# Rv0298 (Antitoxin Rv0298), Mycobacterium tuberculosis

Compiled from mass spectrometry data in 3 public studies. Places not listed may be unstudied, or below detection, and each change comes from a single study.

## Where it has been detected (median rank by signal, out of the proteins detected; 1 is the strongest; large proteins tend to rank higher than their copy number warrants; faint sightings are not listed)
  cultured cells [no. 870 of 2100 (3 studies, 800 to 1300)]

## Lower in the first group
  zinc-limited vs zinc-replete medium — Mycobacterium tuberculosis H37Rv cultures in Sauton's medium — quantified only in Zn replete (n=3)
  acid stress pH 4.5 vs pH 6.5 — cell lysate of Mycobacterium tuberculosis clinical isolate S169 cultures — 2.9× (n=3)